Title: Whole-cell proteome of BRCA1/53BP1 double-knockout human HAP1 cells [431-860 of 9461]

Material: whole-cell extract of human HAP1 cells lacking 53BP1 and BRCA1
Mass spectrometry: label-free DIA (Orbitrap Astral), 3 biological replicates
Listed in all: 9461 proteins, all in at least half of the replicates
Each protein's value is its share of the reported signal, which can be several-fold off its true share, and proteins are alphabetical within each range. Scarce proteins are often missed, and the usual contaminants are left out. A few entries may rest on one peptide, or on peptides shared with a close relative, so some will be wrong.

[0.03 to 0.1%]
gene name,protein
ABCE1,ATP-binding cassette sub-family E member 1
ACLY,ATP-citrate synthase
ACOT7,Cytosolic acyl coenzyme A thioester hydrolase
ACP1,Low molecular weight phosphotyrosine protein phosphatase
ACTA1/ACTG2/ACTC1,"Actin, alpha skeletal muscle"
AKR1B1,Aldo-keto reductase family 1 member B1
ALDH18A1,Delta-1-pyrroline-5-carboxylate synthase
ANP32E,Acidic leucine-rich nuclear phosphoprotein 32 family member E
ATP5F1C,"ATP synthase F(1) complex subunit gamma, mitochondrial"
CAPZB,F-actin-capping protein subunit beta
CDK1,Cyclin-dependent kinase 1
CKAP4,Cytoskeleton-associated protein 4
CLINT1,Clathrin interactor 1
CNDP2,Cytosolic non-specific dipeptidase
CNN3,Calponin-3
CPNE3/CPNE2/CPNE7/…,Copine-3
CSNK2A1/CSNK2A3,Casein kinase II subunit alpha
DDX17,Probable ATP-dependent RNA helicase DDX17
DUT,"Deoxyuridine 5'-triphosphate nucleotidohydrolase, mitochondrial"
DYNC1H1,Cytoplasmic dynein 1 heavy chain 1
EBP,"3-beta-hydroxysteroid-Delta(8),Delta(7)-isomerase"
EFTUD2,116 kDa U5 small nuclear ribonucleoprotein component
EIF2AK4,eIF-2-alpha kinase GCN2
EIF3A,Eukaryotic translation initiation factor 3 subunit A
EIF3B,Eukaryotic translation initiation factor 3 subunit B
EIF3C/EIF3CL,Eukaryotic translation initiation factor 3 subunit C
EIF3L,Eukaryotic translation initiation factor 3 subunit L
EIF4G1,Eukaryotic translation initiation factor 4 gamma 1
H1-10,Histone H1.10
H2AC6,Histone H2A type 1-C
HADH,"Hydroxyacyl-coenzyme A dehydrogenase, mitochondrial"
HAT1,Histone acetyltransferase type B catalytic subunit
HINT1,Adenosine 5'-monophosphoramidase HINT1
HMGA1,High mobility group protein HMG-I/HMG-Y
HSP90AB2P,Putative heat shock protein HSP 90-beta 2
HSPA4,Heat shock 70 kDa protein 4
IMP4,U3 small nucleolar ribonucleoprotein protein IMP4
IPO7,Importin-7
IQGAP1,Ras GTPase-activating-like protein IQGAP1
JPT2,Jupiter microtubule associated homolog 2
KARS1,Lysine--tRNA ligase
LMNA,Prelamin-A/C
LRPPRC,"Leucine-rich PPR motif-containing protein, mitochondrial"
LSM4,U6 snRNA-associated Sm-like protein LSm4
MAP1LC3B2/MAP1LC3B,Microtubule-associated protein 1 light chain 3 beta 2
MCM3,DNA replication licensing factor MCM3
MCM4,DNA replication licensing factor MCM4
MCM6,DNA replication licensing factor MCM6
MYH10,Myosin-10
NUDC,Nuclear migration protein nudC
OAT,"Ornithine aminotransferase, mitochondrial"
PDHB,"Pyruvate dehydrogenase E1 component subunit beta, mitochondrial"
PGD,"6-phosphogluconate dehydrogenase, decarboxylating"
PIN1,Peptidyl-prolyl cis-trans isomerase NIMA-interacting 1
PMPCA,Mitochondrial-processing peptidase subunit alpha
PNP,Purine nucleoside phosphorylase
POLD1,DNA polymerase delta catalytic subunit
PRKCSH,Glucosidase 2 subunit beta
PSMB3,Proteasome subunit beta type-3
PSMB6,Proteasome subunit beta type-6
PSMD11,26S proteasome non-ATPase regulatory subunit 11
RAP1A/RAP1B,Ras-related protein Rap-1A
RARS1,"Arginine--tRNA ligase, cytoplasmic"
RBM3,RNA-binding protein 3
RCOR2/RBMX/RBMXL1,REST corepressor 2
RPS27L,Ribosomal protein eS27-like
RSL1D1,Ribosomal L1 domain-containing protein 1
RUVBL2,RuvB-like 2
SEPTIN2,Septin-2
SF3B1,Splicing factor 3B subunit 1
SF3B3,Splicing factor 3B subunit 3
SKP1,S-phase kinase-associated protein 1
SLC3A2,Amino acid transporter heavy chain SLC3A2
SND1,Staphylococcal nuclease domain-containing protein 1
SNRPC,U1 small nuclear ribonucleoprotein C
SNRPF,Small nuclear ribonucleoprotein F
SPAG9,C-Jun-amino-terminal kinase-interacting protein 4
SRSF3,Serine/arginine-rich splicing factor 3
SSR4,Translocon-associated protein subunit delta
TFRC,Transferrin receptor protein 1
TLK2,Serine/threonine-protein kinase tousled-like 2
TMED10,Transmembrane emp24 domain-containing protein 10
TPM3,Tropomyosin alpha-3 chain
TPR,Nucleoprotein TPR
TUBB2B,Tubulin beta-2B chain
TWF2,Twinfilin-2
TXNDC17,Thioredoxin domain-containing protein 17
U2AF1,Splicing factor U2AF 35 kDa subunit
UBE2I,SUMO-conjugating enzyme UBC9
UBE2V2/UBE2V1,Ubiquitin-conjugating enzyme E2 variant 2
UQCRC2,"Cytochrome b-c1 complex subunit 2, mitochondrial"
VCL,Vinculin
VIRMA,Protein virilizer homolog
VPS35,Vacuolar protein sorting-associated protein 35
WASHC3,WASH complex subunit 3
XPO1,Exportin-1

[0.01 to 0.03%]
gene name,protein
AARS1,"Alanine--tRNA ligase, cytoplasmic"
ABHD14B,Putative protein-lysine deacylase ABHD14B
ACAA2,"3-ketoacyl-CoA thiolase, mitochondrial"
ACO2,"Aconitate hydratase, mitochondrial"
ACTN1,Alpha-actinin-1
ACTR2,Actin-related protein 2
ACTR3,Actin-related protein 3
ADD2,Beta-adducin
ADH5,Alcohol dehydrogenase class-3
AHSA1,Activator of 90 kDa heat shock protein ATPase homolog 1
AIMP1,Aminoacyl tRNA synthase complex-interacting multifunctional protein 1
AK2,"Adenylate kinase 2, mitochondrial"
AP2B1/AP1B1,AP-2 complex subunit beta
APEX1,DNA repair nuclease/redox regulator APEX1
API5,Apoptosis inhibitor 5
APRT,Adenine phosphoribosyltransferase
ARCN1,Coatomer subunit delta
ARPC2,Actin-related protein 2/3 complex subunit 2
ARPC4,Actin-related protein 2/3 complex subunit 4
ARPC5,Actin-related protein 2/3 complex subunit 5
ASAP1,"Arf-GAP with SH3 domain, ANK repeat and PH domain-containing protein 1"
ASNS,Asparagine synthetase [glutamine-hydrolyzing]
ATAD3A,ATPase family AAA domain-containing protein 3A
ATAD3B/ATAD3A,ATPase family AAA domain-containing protein 3B
ATP1A1/ATP1A3/ATP4A/…,Sodium/potassium-transporting ATPase subunit alpha-1
ATP1B3,Sodium/potassium-transporting ATPase subunit beta-3
ATP5F1D,"ATP synthase F(1) complex subunit delta, mitochondrial"
ATP5MG,"ATP synthase F(0) complex subunit g, mitochondrial"
ATP5MJ,"ATP synthase F(0) complex subunit j, mitochondrial"
ATP5PB,"ATP synthase peripheral stalk subunit b, mitochondrial"
ATXN10,Ataxin-10
BCAP31,B-cell receptor-associated protein 31
BCCIP,BRCA2 and CDKN1A-interacting protein
BCLAF1,Bcl-2-associated transcription factor 1
BET1L,BET1-like protein
BLMH,Bleomycin hydrolase
BLVRA,Biliverdin reductase A
BRD2,Bromodomain-containing protein 2
BUB3,Mitotic checkpoint protein BUB3
BZW1,eIF5-mimic protein 2
BZW2,eIF5-mimic protein 1
C9orf78,Splicing factor C9orf78
CAD,Multifunctional protein CAD
CALU,Calumenin
CAPNS1/CAPNS2,Calpain small subunit 1
CARHSP1,Calcium-regulated heat-stable protein 1
CAT,Catalase
CBR3/CBR1,Carbonyl reductase [NADPH] 3
CBX5,Chromobox protein homolog 5
CCAR2,Cell cycle and apoptosis regulator protein 2
CD2BP2,CD2 antigen cytoplasmic tail-binding protein 2
CDC37,Hsp90 co-chaperone Cdc37
CDC42,Cell division control protein 42 homolog
CHORDC1,Cysteine and histidine-rich domain-containing protein 1
CISD1,CDGSH iron-sulfur domain-containing protein 1
CNN2,Calponin-2
COPA,Coatomer subunit alpha
COPB1,Coatomer subunit beta
CORO1C,Coronin-1C
CPSF6,Cleavage and polyadenylation specificity factor subunit 6
CSNK2B,Casein kinase II subunit beta
CSTB,Cystatin-B
CTSD,Cathepsin D
CYC1,"Cytochrome c1, heme protein, mitochondrial"
DAZAP1,DAZ-associated protein 1
DCTN1,Dynactin subunit 1
DDB1,DNA damage-binding protein 1
DDOST,Dolichyl-diphosphooligosaccharide--protein glycosyltransferase 48 kDa subunit
DDX1,ATP-dependent RNA helicase DDX1
DDX6,Probable ATP-dependent RNA helicase DDX6
DEK,Protein DEK
DHFR/DHFR2,Dihydrofolate reductase
DHX8/DHX15/DHX16,ATP-dependent RNA helicase DHX8
DLAT,"Dihydrolipoyllysine-residue acetyltransferase component of pyruvate dehydrogenase complex, mitochondrial"
DLD,"Dihydrolipoyl dehydrogenase, mitochondrial"
DLST,"Dihydrolipoyllysine-residue succinyltransferase component of 2-oxoglutarate dehydrogenase complex, mitochondrial"
DNAJA2,DnaJ homolog subfamily A member 2
DRG1,Developmentally-regulated GTP-binding protein 1
DSTN,Destrin
DYNC1LI1,Cytoplasmic dynein 1 light intermediate chain 1
DYNLL1,"Dynein light chain 1, cytoplasmic"
ECHS1,"Enoyl-CoA hydratase, mitochondrial"
EIF2S2,Eukaryotic translation initiation factor 2 subunit 2
EIF3D,Eukaryotic translation initiation factor 3 subunit D
EIF3E,Eukaryotic translation initiation factor 3 subunit E
EIF3F,Eukaryotic translation initiation factor 3 subunit F
EIF3G,Eukaryotic translation initiation factor 3 subunit G
EIF3H,Eukaryotic translation initiation factor 3 subunit H
EIF3I,Eukaryotic translation initiation factor 3 subunit I
EIF3J,Eukaryotic translation initiation factor 3 subunit J
EIF3K,Eukaryotic translation initiation factor 3 subunit K
EIF3M,Eukaryotic translation initiation factor 3 subunit M
EIF4B,Eukaryotic translation initiation factor 4B
EIF4E,Eukaryotic translation initiation factor 4E
EIF4H,Eukaryotic translation initiation factor 4H
EIF5,Eukaryotic translation initiation factor 5
ELOB,Elongin-B
ENOPH1,Enolase-phosphatase E1
EPRS1,Bifunctional glutamate/proline--tRNA ligase
ERP29,Endoplasmic reticulum resident protein 29
ETF1,Eukaryotic peptide chain release factor subunit 1
FADS2,Acyl-CoA 6-desaturase
FARSA,Phenylalanine--tRNA ligase alpha subunit
FARSB,Phenylalanine--tRNA ligase beta subunit
FHL1,Four and a half LIM domains protein 1
FXR1/FXR2/FMR1,RNA-binding protein FXR1
G3BP2,Ras GTPase-activating protein-binding protein 2
G6PD,Glucose-6-phosphate 1-dehydrogenase
GARS1,Glycine--tRNA ligase
GATD3,"Glutamine amidotransferase-like class 1 domain-containing protein 3, mitochondrial"
GDI1,Rab GDP dissociation inhibitor alpha
GLOD4,Glyoxalase domain-containing protein 4
GLRX3,Glutaredoxin-3
GLUD1,"Glutamate dehydrogenase 1, mitochondrial"
GLUD2/GLUD1,"Glutamate dehydrogenase 2, mitochondrial"
GMPS,GMP synthase [glutamine-hydrolyzing]
GNB4/GNB2/GNB1/…,Guanine nucleotide-binding protein subunit beta-4
GNPDA1,Glucosamine-6-phosphate deaminase 1
GOT1,"Aspartate aminotransferase, cytoplasmic"
GSPT1/GSPT2,Eukaryotic peptide chain release factor GTP-binding subunit ERF3A
GSS,Glutathione synthetase
GSTO1,Glutathione S-transferase omega-1
GTF2I,General transcription factor II-I
H1-4,Histone H1.4
H3-7/H3C1/H3-4/…,Histone H3-7
HADHA,"Trifunctional enzyme subunit alpha, mitochondrial"
HADHB,"Trifunctional enzyme subunit beta, mitochondrial"
HDGF,Hepatoma-derived growth factor
HDGFL2,Hepatoma-derived growth factor-related protein 2
HDLBP,Vigilin
HMGCS1,"Hydroxymethylglutaryl-CoA synthase, cytoplasmic"
HNRNPH3,Heterogeneous nuclear ribonucleoprotein H3
HNRNPUL2,Heterogeneous nuclear ribonucleoprotein U-like protein 2
HSD17B12,Very-long-chain 3-oxoacyl-CoA reductase
HSD17B4,Peroxisomal multifunctional enzyme type 2
HSP90AB4P,Putative heat shock protein HSP 90-beta 4
HSPA4L/HSPH1,Heat shock 70 kDa protein 4L
HYOU1,Hypoxia up-regulated protein 1
IARS1,"Isoleucine--tRNA ligase, cytoplasmic"
IDH1/IDH2,Isocitrate dehydrogenase [NADP] cytoplasmic
IDH2,"Isocitrate dehydrogenase [NADP], mitochondrial"
IDH3B,"Isocitrate dehydrogenase [NAD] subunit beta, mitochondrial"
IDH3G,"Isocitrate dehydrogenase [NAD] subunit gamma, mitochondrial"
IMMT,MICOS complex subunit MIC60
KIF5B/KIF5C/KIF5A,Kinesin-1 heavy chain
LAP3,Cytosol aminopeptidase
LARS1,"Leucine--tRNA ligase, cytoplasmic"
LMAN1,Protein ERGIC-53
LRRC40,Leucine-rich repeat-containing protein 40
LSM8,U6 snRNA-associated Sm-like protein LSm8
LTA4H,Leukotriene A-4 hydrolase
LUC7L2,Putative RNA-binding protein Luc7-like 2
MAGOH/MAGOHB,Protein mago nashi homolog
MAP1B,Microtubule-associated protein 1B
MARCKS,Myristoylated alanine-rich C-kinase substrate
MARS1,"Methionine--tRNA ligase, cytoplasmic"
MCM5,DNA replication licensing factor MCM5
MESD,LRP chaperone MESD
MKI67,Proliferation marker protein Ki-67
MOB1A/MOB1B,MOB kinase activator 1A
MON2,Protein MON2 homolog
MYBBP1A,Myb-binding protein 1A
NAA10,N-alpha-acetyltransferase 10
NAA15,"N-alpha-acetyltransferase 15, NatA auxiliary subunit"
NARS1,"Asparagine--tRNA ligase, cytoplasmic"
NDUFA10,"NADH dehydrogenase [ubiquinone] 1 alpha subcomplex subunit 10, mitochondrial"
NDUFA13,NADH dehydrogenase [ubiquinone] 1 alpha subcomplex subunit 13
NDUFA8,NADH dehydrogenase [ubiquinone] 1 alpha subcomplex subunit 8
NEDD8,Ubiquitin-like protein NEDD8
NOLC1,Nucleolar and coiled-body phosphoprotein 1
NOP56,Nucleolar protein 56
NOP58,Nucleolar protein 58
NPEPPS,Puromycin-sensitive aminopeptidase
NSDHL,"Sterol-4-alpha-carboxylate 3-dehydrogenase, decarboxylating"
NUDT21,Cleavage and polyadenylation specificity factor subunit 5
NUMA1,Nuclear mitotic apparatus protein 1
NUP155,Nuclear pore complex protein Nup155
NUP210,Nuclear pore membrane glycoprotein 210
NUTF2,Nuclear transport factor 2
OGFOD1,Prolyl 3-hydroxylase OGFOD1
PABPN1,Polyadenylate-binding protein 2
PBK,Lymphokine-activated killer T-cell-originated protein kinase
PCMT1,Protein-L-isoaspartate(D-aspartate) O-methyltransferase
PDCD5,Programmed cell death protein 5
PDCD6,Programmed cell death protein 6
PDCD6IP,Programmed cell death 6-interacting protein
PDHA1/PDHA2,"Pyruvate dehydrogenase E1 component subunit alpha, somatic form, mitochondrial"
PDIA4,Protein disulfide-isomerase A4
PDLIM1,PDZ and LIM domain protein 1
PFDN2,Prefoldin subunit 2
PGAM5,"Serine/threonine-protein phosphatase PGAM5, mitochondrial"
PLEC/EPPK1,Plectin
PLP2,Proteolipid protein 2
PLS3/LCP1,Plastin-3
PPA2,"Inorganic pyrophosphatase 2, mitochondrial"
PPIE/PPIF,Peptidyl-prolyl cis-trans isomerase E
PPP2CB/PPP2CA,Serine/threonine-protein phosphatase 2A catalytic subunit beta isoform
PPP5C,Serine/threonine-protein phosphatase 5
PRDX5,"Peroxiredoxin-5, mitochondrial"
PREP,Prolyl endopeptidase
PRMT9,Protein arginine N-methyltransferase 9
PRPF40A,Pre-mRNA-processing factor 40 homolog A
PRPF8,Pre-mRNA-processing-splicing factor 8
PSMA3,Proteasome subunit alpha type-3
PSMB1,Proteasome subunit beta type-1
PSMB2,Proteasome subunit beta type-2
PSMB5,Proteasome subunit beta type-5
PSMB7,Proteasome subunit beta type-7
PSMC2,26S proteasome regulatory subunit 7
PSMC3,26S proteasome regulatory subunit 6A
PSMC5,26S proteasome regulatory subunit 8
PSMC6,26S proteasome regulatory subunit 10B
PSMD1,26S proteasome non-ATPase regulatory subunit 1
PSMD12,26S proteasome non-ATPase regulatory subunit 12
PSMD13,26S proteasome non-ATPase regulatory subunit 13
PSMD14,26S proteasome non-ATPase regulatory subunit 14
PSMD2,26S proteasome non-ATPase regulatory subunit 2
PSMD3,26S proteasome non-ATPase regulatory subunit 3
PSMD4,26S proteasome non-ATPase regulatory subunit 4
PSMD7,26S proteasome non-ATPase regulatory subunit 7
PSMD8,26S proteasome non-ATPase regulatory subunit 8
PSME1,Proteasome activator complex subunit 1
PSME3,Proteasome activator complex subunit 3
PSPC1,Paraspeckle component 1
PTGES3,Prostaglandin E synthase 3
PUF60,Poly(U)-binding-splicing factor PUF60
PYGB/PYGL/PYGM,"Glycogen phosphorylase, brain form"
RAB1B,Ras-related protein Rab-1B
RAB2A,Ras-related protein Rab-2A
RAB2B/RAB2A,Ras-related protein Rab-2B
RAB8A/RAB1A/RAB8B/…,Ras-related protein Rab-8A
RAC3/RAC2/RAC1,Ras-related C3 botulinum toxin substrate 3
RAD23B,UV excision repair protein RAD23 homolog B
RAE1,mRNA export factor RAE1
RALY,RNA-binding protein Raly
RANGAP1,Ran GTPase-activating protein 1
RBM14,RNA-binding protein 14
RBM25,RNA-binding protein 25
RBM39,RNA-binding protein 39
RBM8A,RNA-binding protein 8A
RCC2,Protein RCC2
RNF213,E3 ubiquitin-protein ligase RNF213
RNF40,E3 ubiquitin-protein ligase BRE1B
RNH1,Ribonuclease inhibitor
RNPS1,RNA-binding protein with serine-rich domain 1
RPA1,Replication protein A 70 kDa DNA-binding subunit
RPA3,Replication protein A 14 kDa subunit
RPL38,Large ribosomal subunit protein eL38
RRM1,Ribonucleoside-diphosphate reductase large subunit
RRM2,Ribonucleoside-diphosphate reductase subunit M2
RTCB,RNA-splicing ligase RtcB homolog
RTN3,Reticulon-3
RTN4,Reticulon-4
RWDD1,RWD domain-containing protein 1
SAE1,SUMO-activating enzyme subunit 1
SAFB/SAFB2,Scaffold attachment factor B1
SARNP,SAP domain-containing ribonucleoprotein
SARS1,"Serine--tRNA ligase, cytoplasmic"
SEC11A,Signal peptidase complex catalytic subunit SEC11A
SEC22B,Vesicle-trafficking protein SEC22b
SEPTIN7,Septin-7
SERPINB6,Serpin B6
SERPINB9,Serpin B9
SF3A1,Splicing factor 3A subunit 1
SF3A2,Splicing factor 3A subunit 2
SF3A3,Splicing factor 3A subunit 3
SF3B2,Splicing factor 3B subunit 2
SF3B6,Splicing factor 3B subunit 6
SFXN1,Sideroflexin-1
SLC1A5,Neutral amino acid transporter B(0)
SLC25A12,"Electrogenic aspartate/glutamate antiporter SLC25A12, mitochondrial"
SMAP,Small acidic protein
SMARCA5/SMARCA1,SWI/SNF-related matrix-associated actin-dependent regulator of chromatin subfamily A member 5
SMS,Spermine synthase
SMU1,WD40 repeat-containing protein SMU1
SNRNP200,U5 small nuclear ribonucleoprotein 200 kDa helicase
SNRNP70,U1 small nuclear ribonucleoprotein 70 kDa
SNRPA,U1 small nuclear ribonucleoprotein A
SNRPA1,U2 small nuclear ribonucleoprotein A'
SNRPB2/SNRPA,U2 small nuclear ribonucleoprotein B''
SNRPE,Small nuclear ribonucleoprotein E
SNU13,NHP2-like protein 1
SNX11,Sorting nexin-11
SNX12,Sorting nexin-12
SNX3/SNX12,Sorting nexin-3
SOX2,Transcription factor SOX-2
SPCS2,Signal peptidase complex subunit 2
SPTAN1,"Spectrin alpha chain, non-erythrocytic 1"
SPTBN1,"Spectrin beta chain, non-erythrocytic 1"
SRM,Spermidine synthase
SRSF9,Serine/arginine-rich splicing factor 9
SSRP1,FACT complex subunit SSRP1
STMN1/STMN2,Stathmin
STRAP,Serine-threonine kinase receptor-associated protein
SUCLG1,"Succinate--CoA ligase [ADP/GDP-forming] subunit alpha, mitochondrial"
SUGT1,Protein SGT1 homolog
SUMO1P1/SUMO1,Small ubiquitin-related modifier 5
SUPT16H,FACT complex subunit SPT16
SYNE2,Nesprin-2
TARDBP,TAR DNA-binding protein 43
TARS1,"Threonine--tRNA ligase 1, cytoplasmic"
TBCA,Tubulin-specific chaperone A
TECR,Very-long-chain enoyl-CoA reductase
TFG,Protein TFG
TMED9,Transmembrane emp24 domain-containing protein 9
TNPO1/TNPO2,Transportin-1
TOMM22,Mitochondrial import receptor subunit TOM22 homolog
TOMM40,Mitochondrial import receptor subunit TOM40 homolog
TOP1,DNA topoisomerase 1
TPD52L2,Tumor protein D54
TPM1,Tropomyosin alpha-1 chain
TRA2B,Transformer-2 protein homolog beta
TRIM25,E3 ubiquitin/ISG15 ligase TRIM25
TRMT112,Multifunctional methyltransferase subunit TRM112-like protein
TSN,Translin
TUBA1A,Tubulin alpha-1A chain
TUT4,Terminal uridylyltransferase 4
TXNL1,Thioredoxin-like protein 1
TXNRD1,"Thioredoxin reductase 1, cytoplasmic"
TYMS,Thymidylate synthase
U2SURP,U2 snRNP-associated SURP motif-containing protein
UBA2,SUMO-activating enzyme subunit 2
UBAP2L,Ubiquitin-associated protein 2-like
UBE2K,Ubiquitin-conjugating enzyme E2 K
UBQLN2/UBQLN4/UBQLN1,Ubiquilin-2
UGP2,UTP--glucose-1-phosphate uridylyltransferase
UMPS,Uridine 5'-monophosphate synthase
UQCRC1,"Cytochrome b-c1 complex subunit 1, mitochondrial"
USP5,Ubiquitin carboxyl-terminal hydrolase 5
USP9X,Ubiquitin carboxyl-terminal hydrolase 9X
VARS1,Valine--tRNA ligase
VBP1,Prefoldin subunit 3
VRK1,Serine/threonine-protein kinase VRK1
YARS1,"Tyrosine--tRNA ligase, cytoplasmic"